**A0A0G2K613 (Uncharacterized protein), Rattus norvegicus**

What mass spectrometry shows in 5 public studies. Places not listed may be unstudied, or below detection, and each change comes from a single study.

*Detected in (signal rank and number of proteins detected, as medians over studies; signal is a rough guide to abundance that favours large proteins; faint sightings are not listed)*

Sertoli cells | rank 440 of 4400 (1 study)
spermatocytes | rank 1300 of 4300 (1 study)
spermatids | rank 1300 of 4200 (1 study)
neurointermediate lobe of pituitary | rank 3900 of 7800 (1 study)
heart | rank 4000 of 6700 (1 study)

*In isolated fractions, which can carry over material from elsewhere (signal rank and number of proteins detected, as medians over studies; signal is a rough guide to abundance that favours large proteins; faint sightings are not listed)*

L6 myoblasts, membranes | rank 1100 of 6200 (1 study)

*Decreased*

membrane-enriched fraction of rat L6 myoblast cell line differentiated into myotubes; 3 days of differentiation vs undifferentiated myoblasts: 1.5-fold (n=3)
membrane-enriched fraction of rat L6 myoblast cell line differentiated into myotubes; 7-day myotubes vs undifferentiated myoblasts: 2.8-fold (n=3)

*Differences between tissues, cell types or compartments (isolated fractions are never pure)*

Rattus norvegicus brain; synaptic vesicle fraction vs synaptosome fraction: 4.9-fold lower (n=3)